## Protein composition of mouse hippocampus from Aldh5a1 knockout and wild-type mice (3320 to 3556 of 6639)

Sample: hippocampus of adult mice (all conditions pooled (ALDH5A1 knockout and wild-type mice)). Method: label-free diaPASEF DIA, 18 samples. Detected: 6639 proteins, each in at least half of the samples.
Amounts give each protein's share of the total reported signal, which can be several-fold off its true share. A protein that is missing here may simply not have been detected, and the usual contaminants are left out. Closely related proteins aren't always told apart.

| rank | gene | description | share (ppm) |
| --- | --- | --- | --- |
| 3320 | Mrpl16 | Large ribosomal subunit protein uL16m | 39 |
| 3321 | Mboat2 | Membrane-bound glycerophospholipid O-acyltransferase 2 | 39 |
| 3322 | Supt16h | FACT complex subunit SPT16 | 39 |
| 3323 | Vamp4 | Vesicle-associated membrane protein 4 | 39 |
| 3324 | Sord | Sorbitol dehydrogenase | 39 |
| 3325 | Tp53rkb | EKC/KEOPS complex subunit Tp53rkb | 39 |
| 3326 | Ubr4 | E3 ubiquitin-protein ligase UBR4 | 39 |
| 3327 | Zdhhc23 | Palmitoyltransferase ZDHHC23 | 39 |
| 3328 | Cdip1 | Cell death-inducing p53-target protein 1 | 39 |
| 3329 | Kcnb2 | Potassium voltage-gated channel subfamily B member 2 | 39 |
| 3330 | Dpm3 | Dolichol-phosphate mannosyltransferase subunit 3 | 39 |
| 3331 | Wipf2 | WAS/WASL-interacting protein family member 2 | 39 |
| 3332 | Shtn1 | Shootin-1 | 39 |
| 3333 | Prr7 | Proline-rich protein 7 | 39 |
| 3334 | Dock9 | Dedicator of cytokinesis 9 | 39 |
| 3335 | Vwa8 | von Willebrand factor A domain-containing protein 8 | 39 |
| 3336 | Slc7a11 | Cystine/glutamate transporter | 39 |
| 3337 | Amt | Aminomethyltransferase, mitochondrial | 39 |
| 3338 | Lrrc8c | Volume-regulated anion channel subunit LRRC8C | 39 |
| 3339 | Mrpl21 | Large ribosomal subunit protein bL21m | 39 |
| 3340 | Evl | Ena/VASP-like protein | 39 |
| 3341 | Acp6 | Lysophosphatidic acid phosphatase type 6 | 39 |
| 3342 | Alpl | Alkaline phosphatase, tissue-nonspecific isozyme | 39 |
| 3343 | Tmt1a | Methyltransferase like 7A1 | 39 |
| 3344 | Mrpl47 | Large ribosomal subunit protein uL29m | 38 |
| 3345 | Grin2a | Glutamate receptor ionotropic, NMDA 2A | 38 |
| 3346 | Pex14 | Peroxisomal membrane protein PEX14 | 38 |
| 3347 | Coq5 | 2-methoxy-6-polyprenyl-1,4-benzoquinol methylase, mitochondrial | 38 |
| 3348 | Fbxo3 | F-box only protein 3 | 38 |
| 3349 | Selenow | Selenoprotein W | 38 |
| 3350 | Dhx57 | Putative ATP-dependent RNA helicase DHX57 | 38 |
| 3351 | Impdh1 | Inosine-5'-monophosphate dehydrogenase 1 | 38 |
| 3352 | Cdc5l | Cell division cycle 5-like protein | 38 |
| 3353 | Dnajb4 | DnaJ homolog subfamily B member 4 | 38 |
| 3354 | Mrps9 | Small ribosomal subunit protein uS9m | 38 |
| 3355 | Tlcd1 | TLC domain-containing protein 1 | 38 |
| 3356 | Ik | Protein Red | 38 |
| 3357 | Msi2 | RNA-binding protein Musashi homolog 2 | 38 |
| 3358 | Efnb2 | Ephrin-B2 | 38 |
| 3359 | Arrb1 | Beta-arrestin-1 | 38 |
| 3360 | Serinc1 | Serine incorporator 1 | 38 |
| 3361 | Amfr | E3 ubiquitin-protein ligase AMFR | 38 |
| 3362 | Atp9b | Probable phospholipid-transporting ATPase IIB | 38 |
| 3363 | Acan | Aggrecan core protein | 38 |
| 3364 | Ssrp1 | FACT complex subunit SSRP1 | 38 |
| 3365 | Ddx23 | Probable ATP-dependent RNA helicase DDX23 | 38 |
| 3366 | Slc20a2 | Sodium-dependent phosphate transporter 2 | 38 |
| 3367 | Sema7a | Semaphorin-7A | 38 |
| 3368 | Sec11a | Signal peptidase complex catalytic subunit SEC11A | 38 |
| 3369 | Ndfip1 | NEDD4 family-interacting protein 1 | 38 |
| 3370 | Hdac2 | Histone deacetylase 2 | 38 |
| 3371 | Fdxr | NADPH:adrenodoxin oxidoreductase, mitochondrial | 38 |
| 3372 | Pkp4 | Plakophilin-4 | 38 |
| 3373 | Ryr3 | Ryanodine receptor 3 | 38 |
| 3374 | Apba2 | Amyloid-beta A4 precursor protein-binding family A member 2 | 38 |
| 3375 | Ccdc43 | Coiled-coil domain-containing protein 43 | 38 |
| 3376 | Sult1a1 | Sulfotransferase 1A1 | 38 |
| 3377 | Mrps15 | Small ribosomal subunit protein uS15m | 38 |
| 3378 | Slc9a6 | Sodium/hydrogen exchanger 6 | 38 |
| 3379 | Rnmt | mRNA cap guanine-N(7) methyltransferase | 38 |
| 3380 | Stk11 | Serine/threonine-protein kinase STK11 | 38 |
| 3381 | Ccdc32 | Coiled-coil domain containing 32 | 38 |
| 3382 | Pqbp1 | Polyglutamine-binding protein 1 | 38 |
| 3383 | Uqcc1 | Ubiquinol-cytochrome c reductase complex assembly factor 1 | 38 |
| 3384 | Vamp7 | Vesicle-associated membrane protein 7 | 38 |
| 3385 | Mrpl19 | Large ribosomal subunit protein bL19m | 38 |
| 3386 | Arhgef9 | Rho guanine nucleotide exchange factor 9 | 38 |
| 3387 | Mtmr7 | Phosphatidylinositol-3-phosphate phosphatase MTMR7 | 38 |
| 3388 | C1qc | Complement C1q subcomponent subunit C | 38 |
| 3389 | Clvs1 | Clavesin-1 | 38 |
| 3390 | Tns3 | Tensin-3 | 38 |
| 3391 | Wdfy3 | WD repeat and FYVE domain-containing protein 3 | 38 |
| 3392 | Svop | Synaptic vesicle 2-related protein | 38 |
| 3393 | Vti1a | Vesicle transport through interaction with t-SNAREs homolog 1A | 38 |
| 3394 | Hcfc1 | Host cell factor 1 | 38 |
| 3395 | Eps8 | Epidermal growth factor receptor kinase substrate 8 | 38 |
| 3396 | Sart3 | Spliceosome associated factor 3, U4/U6 recycling protein | 38 |
| 3397 | Tigar | Fructose-2,6-bisphosphatase TIGAR | 38 |
| 3398 | Ppfia4 | Liprin-alpha 4 | 38 |
| 3399 | Cds1 | Phosphatidate cytidylyltransferase 1 | 38 |
| 3400 | Syt3 | Synaptotagmin III | 37 |
| 3401 | Washc1 | WASH complex subunit 1 | 37 |
| 3402 | Adissp | Adipose-secreted signaling protein | 37 |
| 3403 | Ube4b | Ubiquitin conjugation factor E4 B | 37 |
| 3404 | Katnal1 | Katanin p60 ATPase-containing subunit A-like 1 | 37 |
| 3405 | Tmem126a | Transmembrane protein 126A | 37 |
| 3406 | Arxes1/Arxes2 | Adipocyte-related X-chromosome expressed sequence 1 | 37 |
| 3407 | Cbarp | Voltage-dependent calcium channel beta subunit-associated regulatory protein | 37 |
| 3408 | Phkg1 | Phosphorylase b kinase gamma catalytic chain, skeletal muscle/heart isoform | 37 |
| 3409 | Q9D9H8 | Mitochondrial protein C2orf69 homolog | 37 |
| 3410 | Serpinb9 | Leukocyte elastase inhibitor | 37 |
| 3411 | Plekhb1 | Pleckstrin homology domain-containing family B member 1 | 37 |
| 3412 | Inhca | Inhibitor of carbonic anhydrase | 37 |
| 3413 | Cd44 | CD44 antigen | 37 |
| 3414 | Abcf2 | ATP-binding cassette sub-family F member 2 | 37 |
| 3415 | Mtmr1 | Phosphatidylinositol-3-phosphate phosphatase MTMR1 | 37 |
| 3416 | Pon2 | Serum paraoxonase/arylesterase 2 | 37 |
| 3417 | Ube2j1 | Ubiquitin-conjugating enzyme E2 J1 | 37 |
| 3418 | Cmc1 | COX assembly mitochondrial protein homolog | 37 |
| 3419 | Fbxl15 | F-box/LRR-repeat protein 15 | 37 |
| 3420 | Flad1 | FAD synthase | 37 |
| 3421 | Lrsam1 | E3 ubiquitin-protein ligase LRSAM1 | 37 |
| 3422 | Prpf40b | Pre-mRNA-processing factor 40 homolog B | 37 |
| 3423 | Sorcs3 | VPS10 domain-containing receptor SorCS3 | 37 |
| 3424 | Ptpn9 | Tyrosine-protein phosphatase non-receptor type 9 | 37 |
| 3425 | Celsr2 | Cadherin EGF LAG seven-pass G-type receptor 2 | 37 |
| 3426 | Ubxn2b | UBX domain-containing protein 2B | 37 |
| 3427 | Prickle2 | Prickle-like protein 2 | 37 |
| 3428 | Hook3 | Protein Hook homolog 3 | 37 |
| 3429 | Cox17 | Cytochrome c oxidase copper chaperone | 37 |
| 3430 | Msra | Mitochondrial peptide methionine sulfoxide reductase | 37 |
| 3431 | Lysmd1 | LysM and putative peptidoglycan-binding domain-containing protein 1 | 37 |
| 3432 | Micos13 | MICOS complex subunit MIC13 | 37 |
| 3433 | Abl2 | Tyrosine-protein kinase ABL2 | 37 |
| 3434 | Lhpp | Phospholysine phosphohistidine inorganic pyrophosphate phosphatase | 37 |
| 3435 | Cnnm2 | Metal transporter CNNM2 | 37 |
| 3436 | Ctps1 | CTP synthase 1 | 37 |
| 3437 | Nars2 | Asparaginyl-tRNA synthetase | 37 |
| 3438 | Stat1 | Signal transducer and activator of transcription | 37 |
| 3439 | Rbm12 | RNA-binding protein 12 | 37 |
| 3440 | Tmem47 | Transmembrane protein 47 | 37 |
| 3441 | Iba57 | Iron-sulfur cluster assembly factor IBA57, mitochondrial | 37 |
| 3442 | Ilk | Scaffold protein ILK | 37 |
| 3443 | Reps2 | RalBP1-associated Eps domain-containing protein 2 | 37 |
| 3444 | Bdnf | Neurotrophic factor BDNF precursor form | 37 |
| 3445 | Nid1 | Nidogen-1 | 37 |
| 3446 | Lmf1 | Lipase maturation factor 1 | 37 |
| 3447 | Cacng3 | Voltage-dependent calcium channel gamma-3 subunit | 37 |
| 3448 | Serpina1b | Alpha-1-antitrypsin 1-2 | 37 |
| 3449 | Uba6 | Ubiquitin-like modifier-activating enzyme 6 | 37 |
| 3450 | Snw1 | SNW domain-containing protein 1 | 37 |
| 3451 | Aamdc | Mth938 domain-containing protein | 37 |
| 3452 | Ptprf | Receptor-type tyrosine-protein phosphatase F | 37 |
| 3453 | Ddx42 | ATP-dependent RNA helicase DDX42 | 37 |
| 3454 | Slitrk5 | SLIT and NTRK-like protein 5 | 37 |
| 3455 | Usp4 | Ubiquitin carboxyl-terminal hydrolase 4 | 37 |
| 3456 | Yif1b | Protein YIF1B | 37 |
| 3457 | Exoc2 | Exocyst complex component 2 | 37 |
| 3458 | Prpf4 | U4/U6 small nuclear ribonucleoprotein Prp4 | 37 |
| 3459 | Rtn4r | Reticulon-4 receptor | 37 |
| 3460 | Cog7 | Conserved oligomeric Golgi complex subunit 7 | 37 |
| 3461 | Slc6a4 | Sodium-dependent serotonin transporter | 37 |
| 3462 | Rcbtb2 | RCC1 and BTB domain-containing protein 2 | 37 |
| 3463 | Grsf1 | G-rich sequence factor 1 | 37 |
| 3464 | Npdc1 | Neural proliferation differentiation and control protein 1 | 37 |
| 3465 | Neurod2 | Neurogenic differentiation factor 2 | 37 |
| 3466 | Vps39 | Vam6/Vps39-like protein | 37 |
| 3467 | Nipa1 | Magnesium transporter NIPA1 | 36 |
| 3468 | S100a16 | Protein S100-A16 | 36 |
| 3469 | Iap | IgE-binding protein | 36 |
| 3470 | Tor1aip2 | Torsin-1A-interacting protein 2 | 36 |
| 3471 | Lgi2 | Leucine-rich repeat LGI family member 2 | 36 |
| 3472 | Pitrm1 | Presequence protease, mitochondrial | 36 |
| 3473 | Sec24a | Protein transport protein Sec24A | 36 |
| 3474 | Adam10 | Disintegrin and metalloproteinase domain-containing protein 10 | 36 |
| 3475 | Extl2 | Exostosin-like 2 | 36 |
| 3476 | Setd7 | Histone-lysine N-methyltransferase SETD7 | 36 |
| 3477 | Cdc40 | Pre-mRNA-processing factor 17 | 36 |
| 3478 | Ppp1r14c | Protein phosphatase 1 regulatory subunit 14C | 36 |
| 3479 | Cmtm4 | CKLF-like MARVEL transmembrane domain-containing protein 4 | 36 |
| 3480 | Cx3cl1 | Fractalkine | 36 |
| 3481 | Lmbrd1 | Lysosomal cobalamin transport escort protein LMBD1 | 36 |
| 3482 | Armcx3 | Armadillo repeat-containing X-linked protein 3 | 36 |
| 3483 | Clybl | Citramalyl-CoA lyase, mitochondrial | 36 |
| 3484 | Retreg3 | Reticulophagy regulator 3 | 36 |
| 3485 | Cryzl2 | Quinone oxidoreductase-like protein 2 | 36 |
| 3486 | U2af1l4 | Splicing factor U2AF 26 kDa subunit | 36 |
| 3487 | Hcn2 | Potassium/sodium hyperpolarization-activated cyclic nucleotide-gated channel 2 | 36 |
| 3488 | Dhrs7b | Dehydrogenase/reductase SDR family member 7B | 36 |
| 3489 | Gga3 | ADP-ribosylation factor-binding protein GGA3 | 36 |
| 3490 | Grb14 | Growth factor receptor-bound protein 14 | 36 |
| 3491 | Aarsd1 | Alanyl-tRNA editing protein Aarsd1 | 36 |
| 3492 | Slc30a9 | Proton-coupled zinc antiporter SLC30A9, mitochondrial | 36 |
| 3493 | Chmp2a | Charged multivesicular body protein 2a | 36 |
| 3494 | Enpp5 | Ectonucleotide pyrophosphatase/phosphodiesterase family member 5 | 36 |
| 3495 | Gfra1 | GDNF family receptor alpha-1 | 36 |
| 3496 | Mrpl43 | Large ribosomal subunit protein mL43 | 36 |
| 3497 | Gan | Gigaxonin | 36 |
| 3498 | Syt5 | Synaptotagmin-5 | 36 |
| 3499 | Nup210 | Nuclear pore membrane glycoprotein 210 | 36 |
| 3500 | Tmed2 | Transmembrane emp24 domain-containing protein 2 | 36 |
| 3501 | Pcdh10 | Protocadherin 10 | 36 |
| 3502 | Ppie | Peptidyl-prolyl cis-trans isomerase E | 36 |
| 3503 | Slc4a7 | Anion exchange protein | 36 |
| 3504 | Tmeff1 | Tomoregulin-1 | 36 |
| 3505 | Pfkfb2 | 6-phosphofructo-2-kinase/fructose-2,6-bisphosphatase 2 | 36 |
| 3506 | Tmem222 | Transmembrane protein 222 | 36 |
| 3507 | Snx13 | Sorting nexin-13 | 36 |
| 3508 | Lsm2 | U6 snRNA-associated Sm-like protein LSm2 | 36 |
| 3509 | Clstn3 | Calsyntenin-3 | 36 |
| 3510 | Padi2 | Protein-arginine deiminase type-2 | 36 |
| 3511 | Dnajb5 | DnaJ homolog subfamily B member 5 | 36 |
| 3512 | Hsd11b1 | 11-beta-hydroxysteroid dehydrogenase 1 | 36 |
| 3513 | Mrpl20 | Large ribosomal subunit protein bL20m | 36 |
| 3514 | Acot2 | Acyl-coenzyme A thioesterase 2, mitochondrial | 36 |
| 3515 | Ppp6c | Serine/threonine-protein phosphatase 6 catalytic subunit | 36 |
| 3516 | Ado | 2-aminoethanethiol dioxygenase | 36 |
| 3517 | Acy1 | N-acyl-aliphatic-L-amino acid amidohydrolase | 36 |
| 3518 | Vps13c | Intermembrane lipid transfer protein VPS13C | 36 |
| 3519 | Myo1d | Unconventional myosin-Id | 36 |
| 3520 | Cit | Citron Rho-interacting kinase | 36 |
| 3521 | Akap10 | A-kinase anchor protein 10, mitochondrial | 36 |
| 3522 | Usp15 | Ubiquitin carboxyl-terminal hydrolase 15 | 36 |
| 3523 | Tanc1 | Protein TANC1 | 36 |
| 3524 | Q8K207 | Uncharacterized protein C1orf21 homolog | 36 |
| 3525 | Exoc6 | Exocyst complex component | 36 |
| 3526 | Kdsr | 3-ketodihydrosphingosine reductase | 36 |
| 3527 | Rdh5 | Retinol dehydrogenase 5 | 36 |
| 3528 | Abhd11 | sn-1-specific diacylglycerol lipase ABHD11 | 36 |
| 3529 | Igfbp7 | Insulin-like growth factor-binding protein 7 | 36 |
| 3530 | Slc2a13 | Proton myo-inositol cotransporter | 35 |
| 3531 | Srp72 | Signal recognition particle subunit SRP72 | 35 |
| 3532 | Mcat | Malonyl-CoA-acyl carrier protein transacylase, mitochondrial | 35 |
| 3533 | Irf3 | Interferon regulatory factor 3 | 35 |
| 3534 | Gnal | Guanine nucleotide-binding protein G(olf) subunit alpha | 35 |
| 3535 | Ythdc2 | 3'-5' RNA helicase YTHDC2 | 35 |
| 3536 | Lum | Lumican | 35 |
| 3537 | Vwa1 | von Willebrand factor A domain-containing protein 1 | 35 |
| 3538 | Clip3 | CAP-Gly domain-containing linker protein 3 | 35 |
| 3539 | Srp9 | Signal recognition particle 9 kDa protein | 35 |
| 3540 | Dek | Protein DEK | 35 |
| 3541 | Nasp | Nuclear autoantigenic sperm protein | 35 |
| 3542 | Cox7a2l | Cytochrome c oxidase subunit 7A2-like, mitochondrial | 35 |
| 3543 | Cad | Multifunctional protein CAD | 35 |
| 3544 | Cpt1a | Carnitine O-palmitoyltransferase 1, liver isoform | 35 |
| 3545 | Pcm1 | Pericentriolar material 1 protein | 35 |
| 3546 | Sgsm1 | Small G protein signaling modulator 1 | 35 |
| 3547 | Nup160 | Nuclear pore complex protein Nup160 | 35 |
| 3548 | Mrpl15 | Large ribosomal subunit protein uL15m | 35 |
| 3549 | Nlrx1 | NLR family member X1 | 35 |
| 3550 | Usp46 | Ubiquitin carboxyl-terminal hydrolase 46 | 35 |
| 3551 | Pip4p1 | Type 1 phosphatidylinositol 4,5-bisphosphate 4-phosphatase | 35 |
| 3552 | Mrps18b | Small ribosomal subunit protein mS40 | 35 |
| 3553 | Rasgrf2 | Ras-specific guanine nucleotide-releasing factor 2 | 35 |
| 3554 | Tns1 | Tensin-1 | 35 |
| 3555 | Fah | Fumarylacetoacetase | 35 |
| 3556 | Ppp2r2b | Serine/threonine-protein phosphatase 2A 55 kDa regulatory subunit B beta isoform | 35 |